**Butyryl-CoA dehydrogenase (IVD) in Callithrix jacchus**

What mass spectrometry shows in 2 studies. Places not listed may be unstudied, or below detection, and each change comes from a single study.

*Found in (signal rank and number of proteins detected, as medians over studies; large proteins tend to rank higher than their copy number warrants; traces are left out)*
testis: #390 of 2500 (1 study)
testicular peritubular cells: #1200 of 2200 (1 study)

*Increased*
immortalized marmoset testicular peritubular cells (iMKTPC) in culture | bleomycin (25 µg/ml, 24 h, analysed after 10 days) vs DMSO vehicle | 2.5-fold (n=4)